**CDC10 – Cell division control protein 10 in Candida albicans**

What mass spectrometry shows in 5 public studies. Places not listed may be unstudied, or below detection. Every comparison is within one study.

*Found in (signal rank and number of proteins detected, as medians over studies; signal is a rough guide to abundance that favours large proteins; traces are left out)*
cultured cells [rank 760 of 3600 (3 studies, 580 to 940)]
bone marrow-derived macrophages (Mus musculus with Candida albicans) [rank 1400 of 9300 (1 study)]

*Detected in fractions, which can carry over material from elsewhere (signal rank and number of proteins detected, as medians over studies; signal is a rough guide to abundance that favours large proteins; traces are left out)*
cultured cells, mitochondria [rank 440 of 2000 (1 study)]

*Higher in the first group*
Lee medium vs YNB minimal medium — Candida albicans SC5314 cells — 3x (n=4)
Spider medium vs YNB minimal medium — Candida albicans SC5314 cells — 1.9x (n=4)